Title: XP_003358692.1 – latexin, Sus scrofa

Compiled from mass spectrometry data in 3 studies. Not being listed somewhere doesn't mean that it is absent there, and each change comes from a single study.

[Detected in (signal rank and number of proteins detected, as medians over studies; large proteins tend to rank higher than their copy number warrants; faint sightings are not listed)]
• skeletal muscle (thigh); #890 of 1700 (1 study)
• skeletal muscle (upper arm); #960 of 1600 (1 study)
• heart; #1100 of 1700 (1 study)
• muscle satellite cells; #1300 of 2700 (1 study)